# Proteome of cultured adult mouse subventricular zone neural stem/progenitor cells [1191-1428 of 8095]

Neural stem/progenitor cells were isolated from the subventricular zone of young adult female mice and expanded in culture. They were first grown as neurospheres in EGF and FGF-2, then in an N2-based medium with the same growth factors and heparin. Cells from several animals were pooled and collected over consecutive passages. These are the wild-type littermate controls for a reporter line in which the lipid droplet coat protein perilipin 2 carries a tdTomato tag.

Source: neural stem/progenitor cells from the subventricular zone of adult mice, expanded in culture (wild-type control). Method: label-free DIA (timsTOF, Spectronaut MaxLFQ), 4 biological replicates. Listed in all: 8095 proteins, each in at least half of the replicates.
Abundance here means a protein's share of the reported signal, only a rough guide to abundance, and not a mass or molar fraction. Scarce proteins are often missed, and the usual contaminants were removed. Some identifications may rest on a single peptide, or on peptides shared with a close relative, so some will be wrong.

| Symbol | Protein name | Amount (%) |
| --- | --- | --- |
| Psma4 | Proteasome subunit alpha type-4 | 0.016 |
| Lrrfip1 | Leucine-rich repeat flightless-interacting protein 1 | 0.016 |
| Ewsr1 | RNA-binding protein EWS | 0.016 |
| Dap3 | Small ribosomal subunit protein mS29 | 0.016 |
| Hibch | 3-hydroxyisobutyryl-CoA hydrolase, mitochondrial | 0.016 |
| Ostc | Oligosaccharyltransferase complex subunit OSTC | 0.016 |
| Naa25 | N-alpha-acetyltransferase 25, NatB auxiliary subunit | 0.016 |
| Plec | Plectin | 0.016 |
| Mcmbp | Mini-chromosome maintenance complex-binding protein | 0.016 |
| Mpst | 3-mercaptopyruvate sulfurtransferase | 0.016 |
| Add1 | Alpha-adducin | 0.016 |
| Park7 | Parkinson disease protein 7 homolog | 0.016 |
| Psmd9 | 26S proteasome non-ATPase regulatory subunit 9 | 0.016 |
| Vwa8 | von Willebrand factor A domain-containing protein 8 | 0.016 |
| Ik | Protein Red | 0.016 |
| Rpl35a | Large ribosomal subunit protein eL33 | 0.016 |
| Bin1 | Myc box-dependent-interacting protein 1 | 0.016 |
| Naa50 | N-alpha-acetyltransferase 50 | 0.016 |
| Ssr1 | Translocon-associated protein subunit alpha | 0.016 |
| Nvl | Nuclear valosin-containing protein-like | 0.016 |
| Snx5 | Sorting nexin-5 | 0.016 |
| Eif3j1 | Eukaryotic translation initiation factor 3 subunit J-A | 0.016 |
| Fam120c | Constitutive coactivator of PPAR-gamma-like protein 2 | 0.016 |
| Sacm1l | Phosphatidylinositol-3-phosphatase SAC1 | 0.016 |
| Nae1 | NEDD8-activating enzyme E1 regulatory subunit | 0.016 |
| Rad21 | Double-strand-break repair protein rad21 homolog | 0.016 |
| Memo1 | Protein MEMO1 | 0.016 |
| Rps24 | Small ribosomal subunit protein eS24 | 0.016 |
| Rps15 | Small ribosomal subunit protein uS19 | 0.016 |
| Rab5a | Ras-related protein Rab-5A | 0.016 |
| Cep170 | Centrosomal protein of 170 kDa | 0.016 |
| Prmt5 | Protein arginine N-methyltransferase 5 | 0.016 |
| Gtf3c1 | General transcription factor 3C polypeptide 1 | 0.016 |
| Ccdc22 | Coiled-coil domain-containing protein 22 | 0.015 |
| Plk1 | Serine/threonine-protein kinase PLK1 | 0.015 |
| Tomm40 | Mitochondrial import receptor subunit TOM40 homolog | 0.015 |
| Mrpl15 | Large ribosomal subunit protein uL15m | 0.015 |
| Npl | N-acetylneuraminate lyase | 0.015 |
| Trmt112 | Multifunctional methyltransferase subunit TRM112-like protein | 0.015 |
| Ckap4 | Cytoskeleton-associated protein 4 | 0.015 |
| Epn2 | Epsin-2 | 0.015 |
| Kif1a | Kinesin-like protein KIF1A | 0.015 |
| Ppp1r12a | Protein phosphatase 1 regulatory subunit 12A | 0.015 |
| Pelp1 | Proline-, glutamic acid- and leucine-rich protein 1 | 0.015 |
| Cops7a | COP9 signalosome complex subunit 7a | 0.015 |
| Pipox | Peroxisomal sarcosine oxidase | 0.015 |
| Drg2 | Developmentally-regulated GTP-binding protein 2 | 0.015 |
| Nploc4 | Nuclear protein localization protein 4 homolog | 0.015 |
| Znf326 | DBIRD complex subunit ZNF326 | 0.015 |
| Ddx18 | ATP-dependent RNA helicase DDX18 | 0.015 |
| Klc1 | Kinesin light chain 1 | 0.015 |
| Fkbp2 | Peptidyl-prolyl cis-trans isomerase FKBP2 | 0.015 |
| Pin1 | Peptidyl-prolyl cis-trans isomerase NIMA-interacting 1 | 0.015 |
| Pygb | Glycogen phosphorylase, brain form | 0.015 |
| Sec23b | Protein transport protein Sec23B | 0.015 |
| Lmnb2 | Lamin-B2 | 0.015 |
| Ndufa9 | NADH dehydrogenase [ubiquinone] 1 alpha subcomplex subunit 9, mitochondrial | 0.015 |
| Eif4b | Eukaryotic translation initiation factor 4B | 0.015 |
| Acss2 | Acetyl-coenzyme A synthetase, cytoplasmic | 0.015 |
| Itpr2 | Inositol 1,4,5-trisphosphate-gated calcium channel ITPR2 | 0.015 |
| Timm13 | Mitochondrial import inner membrane translocase subunit Tim13 | 0.015 |
| Eci1 | Enoyl-CoA delta isomerase 1, mitochondrial | 0.015 |
| Cdv3 | Protein CDV3 | 0.015 |
| Galk1 | Galactokinase | 0.015 |
| Ddx39a | ATP-dependent RNA helicase DDX39A | 0.015 |
| Ppa2 | Inorganic pyrophosphatase 2, mitochondrial | 0.015 |
| Ndufa10 | NADH dehydrogenase [ubiquinone] 1 alpha subcomplex subunit 10, mitochondrial | 0.015 |
| Csnk2b | Casein kinase II subunit beta | 0.015 |
| Xrcc6 | X-ray repair cross-complementing protein 6 | 0.015 |
| Afg3l1 | Mitochondrial inner membrane m-AAA protease component AFG3L1 | 0.015 |
| Gemin5 | Gem-associated protein 5 | 0.015 |
| Lima1 | LIM domain and actin-binding protein 1 | 0.015 |
| Vat1 | Synaptic vesicle membrane protein VAT-1 homolog | 0.015 |
| Ndufa8 | NADH dehydrogenase [ubiquinone] 1 alpha subcomplex subunit 8 | 0.015 |
| Psmd8 | 26S proteasome non-ATPase regulatory subunit 8 | 0.015 |
| Irf2bpl | Probable E3 ubiquitin-protein ligase IRF2BPL | 0.015 |
| Gne | Bifunctional UDP-N-acetylglucosamine 2-epimerase/N-acetylmannosamine kinase | 0.015 |
| Ilkap | Integrin-linked kinase-associated serine/threonine phosphatase 2C | 0.015 |
| Yme1l1 | ATP-dependent zinc metalloprotease YME1L1 | 0.015 |
| Spcs2 | Signal peptidase complex subunit 2 | 0.015 |
| Prrc2a | Protein PRRC2A | 0.015 |
| Lamb1 | Laminin subunit beta-1 | 0.015 |
| Dock10 | Dedicator of cytokinesis protein 10 | 0.015 |
| Arpc5 | Actin-related protein 2/3 complex subunit 5 | 0.015 |
| Ints1 | Integrator complex subunit 1 | 0.015 |
| Ermp1 | Endoplasmic reticulum metallopeptidase 1 | 0.015 |
| Kdm1a | Lysine-specific histone demethylase 1A | 0.015 |
| Pcmt1 | Protein-L-isoaspartate(D-aspartate) O-methyltransferase | 0.015 |
| Picalm | Phosphatidylinositol-binding clathrin assembly protein | 0.015 |
| Ubr5 | E3 ubiquitin-protein ligase UBR5 | 0.015 |
| Sfxn3 | Sideroflexin-3 | 0.015 |
| Dhx36 | ATP-dependent DNA/RNA helicase DHX36 | 0.015 |
| Gfpt1 | Glutamine--fructose-6-phosphate aminotransferase [isomerizing] 1 | 0.015 |
| Pola1 | DNA polymerase alpha catalytic subunit | 0.015 |
| Lsm4 | U6 snRNA-associated Sm-like protein LSm4 | 0.015 |
| Ehd3 | EH domain-containing protein 3 | 0.015 |
| Capns1 | Calpain small subunit 1 | 0.015 |
| Ppig | Peptidyl-prolyl cis-trans isomerase G | 0.015 |
| Nup214 | Nuclear pore complex protein Nup214 | 0.015 |
| Gamt | Guanidinoacetate N-methyltransferase | 0.015 |
| Pacsin2 | Protein kinase C and casein kinase substrate in neurons protein 2 | 0.015 |
| Hspa4l | Heat shock 70 kDa protein 4L | 0.015 |
| Cul2 | Cullin-2 | 0.015 |
| Arf4 | ADP-ribosylation factor 4 | 0.015 |
| Tyms | Thymidylate synthase | 0.015 |
| Sart1 | U4/U6.U5 tri-snRNP-associated protein 1 | 0.015 |
| Lrig1 | Leucine-rich repeats and immunoglobulin-like domains protein 1 | 0.015 |
| Dlst | Dihydrolipoyllysine-residue succinyltransferase component of 2-oxoglutarate dehydrogenase complex, mitochondrial | 0.015 |
| Cherp | Calcium homeostasis endoplasmic reticulum protein | 0.014 |
| Rnf213 | E3 ubiquitin-protein ligase RNF213 | 0.014 |
| Timm50 | Mitochondrial import inner membrane translocase subunit TIM50 | 0.014 |
| Nop2 | 28S rRNA (cytosine-C(5))-methyltransferase | 0.014 |
| Zfr | Zinc finger RNA-binding protein | 0.014 |
| Lbr | Delta(14)-sterol reductase LBR | 0.014 |
| Uba3 | NEDD8-activating enzyme E1 catalytic subunit | 0.014 |
| Dnajc2 | DnaJ homolog subfamily C member 2 | 0.014 |
| Aqr | RNA helicase aquarius | 0.014 |
| P4ha1 | Prolyl 4-hydroxylase subunit alpha-1 | 0.014 |
| Elac2 | Zinc phosphodiesterase ELAC protein 2 | 0.014 |
| Ptpra | Receptor-type tyrosine-protein phosphatase alpha | 0.014 |
| Chchd3 | MICOS complex subunit Mic19 | 0.014 |
| Pfkl | ATP-dependent 6-phosphofructokinase, liver type | 0.014 |
| Hk2 | Hexokinase-2 | 0.014 |
| Sh3pxd2b | SH3 and PX domain-containing protein 2B | 0.014 |
| Ppp4r1 | Serine/threonine-protein phosphatase 4 regulatory subunit 1 | 0.014 |
| Gtpbp4 | GTP-binding protein 4 | 0.014 |
| Usp39 | Ubiquitin carboxyl-terminal hydrolase 39 | 0.014 |
| Eef1e1 | Eukaryotic translation elongation factor 1 epsilon-1 | 0.014 |
| Dync1li2 | Cytoplasmic dynein 1 light intermediate chain 2 | 0.014 |
| Elob | Elongin-B | 0.014 |
| Bop1 | Ribosome biogenesis protein BOP1 | 0.014 |
| Dbnl | Drebrin-like protein | 0.014 |
| Adgrl2 | Adhesion G protein-coupled receptor L2 | 0.014 |
| Hspa14 | Heat shock 70 kDa protein 14 | 0.014 |
| Nat10 | RNA cytidine acetyltransferase | 0.014 |
| Rpl36a | Large ribosomal subunit protein eL42 | 0.014 |
| Scfd1 | Sec1 family domain-containing protein 1 | 0.014 |
| Serpine2 | Glia-derived nexin | 0.014 |
| Ubqln1 | Ubiquilin-1 | 0.014 |
| Pcm1 | Pericentriolar material 1 protein | 0.014 |
| Tomm22 | Mitochondrial import receptor subunit TOM22 homolog | 0.014 |
| Fkbp9 | Peptidyl-prolyl cis-trans isomerase FKBP9 | 0.014 |
| Magoh | Protein mago nashi homolog | 0.014 |
| Dnmt3a | DNA (cytosine-5)-methyltransferase 3A | 0.014 |
| Tmx2 | Thioredoxin-related transmembrane protein 2 | 0.014 |
| Rest | RE1-silencing transcription factor | 0.014 |
| Arid1a | AT-rich interactive domain-containing protein 1A | 0.014 |
| Sympk | Symplekin | 0.014 |
| Psmb3 | Proteasome subunit beta type-3 | 0.014 |
| Eea1 | Early endosome antigen 1 | 0.014 |
| Ppp2r5c | Serine/threonine-protein phosphatase 2A 56 kDa regulatory subunit gamma isoform | 0.014 |
| Ppme1 | Protein phosphatase methylesterase 1 | 0.014 |
| Pigs | GPI-anchor transamidase component PIGS | 0.014 |
| Adnp | Activity-dependent neuroprotector homeobox protein | 0.014 |
| Cops6 | COP9 signalosome complex subunit 6 | 0.014 |
| Csk | Tyrosine-protein kinase CSK | 0.014 |
| Usp15 | Ubiquitin carboxyl-terminal hydrolase 15 | 0.014 |
| Ptpn23 | Tyrosine-protein phosphatase non-receptor type 23 | 0.014 |
| Hnrnph2 | Heterogeneous nuclear ribonucleoprotein H2 | 0.014 |
| Rufy3 | Protein RUFY3 | 0.014 |
| Lrpap1 | Alpha-2-macroglobulin receptor-associated protein | 0.014 |
| Uqcrh | Cytochrome b-c1 complex subunit 6, mitochondrial | 0.014 |
| Tbc1d1 | TBC1 domain family member 1 | 0.014 |
| Cpsf3 | Cleavage and polyadenylation specificity factor subunit 3 | 0.014 |
| Mtpn | Myotrophin | 0.014 |
| Dcakd | Dephospho-CoA kinase domain-containing protein | 0.014 |
| Tm9sf3 | Transmembrane 9 superfamily member 3 | 0.014 |
| Tti1 | TELO2-interacting protein 1 homolog | 0.014 |
| Exosc10 | Exosome complex component 10 | 0.014 |
| Nudcd1 | NudC domain-containing protein 1 | 0.014 |
| Pgap1 | GPI inositol-deacylase | 0.014 |
| Mrpl39 | Large ribosomal subunit protein mL39 | 0.014 |
| Fads1 | Acyl-CoA (8-3)-desaturase | 0.014 |
| Efl1 | Elongation factor-like GTPase 1 | 0.014 |
| Crk | Adapter molecule crk | 0.014 |
| Fau | Ubiquitin-like FUBI-ribosomal protein eS30 fusion protein | 0.014 |
| Kif15 | Kinesin-like protein KIF15 | 0.014 |
| Ufd1 | Ubiquitin recognition factor in ER-associated degradation protein 1 | 0.014 |
| Clpx | ATP-dependent clpX-like chaperone, mitochondrial | 0.014 |
| Oga | Protein O-GlcNAcase | 0.014 |
| Nup107 | Nuclear pore complex protein Nup107 | 0.014 |
| Mycbp2 | E3 ubiquitin-protein ligase MYCBP2 | 0.014 |
| Nipsnap2 | Protein NipSnap homolog 2 | 0.014 |
| Tmem33 | Transmembrane protein 33 | 0.014 |
| Pmpcb | Mitochondrial-processing peptidase subunit beta | 0.014 |
| Mrps23 | Small ribosomal subunit protein mS23 | 0.014 |
| Tbl3 | Transducin beta-like protein 3 | 0.014 |
| Acsf2 | Medium-chain acyl-CoA ligase ACSF2, mitochondrial | 0.014 |
| Spag9 | C-Jun-amino-terminal kinase-interacting protein 4 | 0.014 |
| Ppih | Peptidyl-prolyl cis-trans isomerase H | 0.014 |
| Septin8 | Septin-8 | 0.014 |
| Vma21 | Vacuolar ATPase assembly integral membrane protein Vma21 | 0.014 |
| Atp13a1 | Endoplasmic reticulum transmembrane helix translocase | 0.014 |
| Kif4 | Chromosome-associated kinesin KIF4 | 0.014 |
| Gaa | Lysosomal alpha-glucosidase | 0.014 |
| Pfn2 | Profilin-2 | 0.013 |
| Mlec | Malectin | 0.013 |
| Copg2 | Coatomer subunit gamma-2 | 0.013 |
| Ncaph | Condensin complex subunit 2 | 0.013 |
| Mrps22 | Small ribosomal subunit protein mS22 | 0.013 |
| Slc25a13 | Electrogenic aspartate/glutamate antiporter SLC25A13, mitochondrial | 0.013 |
| Mia3 | Transport and Golgi organization protein 1 homolog | 0.013 |
| Asrgl1 | Isoaspartyl peptidase/L-asparaginase | 0.013 |
| Mvk | Mevalonate kinase | 0.013 |
| Mad1l1 | Mitotic spindle assembly checkpoint protein MAD1 | 0.013 |
| Prpsap2 | Phosphoribosyl pyrophosphate synthase-associated protein 2 | 0.013 |
| Arl8a | ADP-ribosylation factor-like protein 8A | 0.013 |
| Mrps28 | Small ribosomal subunit protein bS1m | 0.013 |
| Ykt6 | Synaptobrevin homolog YKT6 | 0.013 |
| Pcyt1a | Choline-phosphate cytidylyltransferase A | 0.013 |
| Hspbp1 | Hsp70-binding protein 1 | 0.013 |
| Blvra | Biliverdin reductase A | 0.013 |
| Bysl | Bystin | 0.013 |
| Ncstn | Nicastrin | 0.013 |
| Tmx1 | Thioredoxin-related transmembrane protein 1 | 0.013 |
| Ube2o | (E3-independent) E2 ubiquitin-conjugating enzyme UBE2O | 0.013 |
| Msto1 | Protein misato homolog 1 | 0.013 |
| Fis1 | Mitochondrial fission 1 protein | 0.013 |
| Hprt1 | Hypoxanthine-guanine phosphoribosyltransferase | 0.013 |
| Far1 | Fatty acyl-CoA reductase 1 | 0.013 |
| Clip2 | CAP-Gly domain-containing linker protein 2 | 0.013 |
| Rab3gap2 | Rab3 GTPase-activating protein non-catalytic subunit | 0.013 |
| Ndufs8 | NADH dehydrogenase [ubiquinone] iron-sulfur protein 8, mitochondrial | 0.013 |
| Snrnp40 | U5 small nuclear ribonucleoprotein 40 kDa protein | 0.013 |
| Pnn | Pinin | 0.013 |
| Tiprl | TIP41-like protein | 0.013 |
| Nfia | Nuclear factor 1 A-type | 0.013 |
| Erlin2 | Erlin-2 | 0.013 |
| Plcg1 | 1-phosphatidylinositol 4,5-bisphosphate phosphodiesterase gamma-1 | 0.013 |
| Ube2c | Ubiquitin-conjugating enzyme E2 C | 0.013 |
| Vps26b | Vacuolar protein sorting-associated protein 26B | 0.013 |
| Fmr1 | Fragile X messenger ribonucleoprotein 1 | 0.013 |
| Arpc5l | Actin-related protein 2/3 complex subunit 5-like protein | 0.013 |
| Srsf10 | Serine/arginine-rich splicing factor 10 | 0.013 |
| Sri | Sorcin | 0.013 |
| Palld | Palladin | 0.013 |
| Ndufb9 | NADH dehydrogenase [ubiquinone] 1 beta subcomplex subunit 9 | 0.013 |
| Ap3d1 | AP-3 complex subunit delta-1 | 0.013 |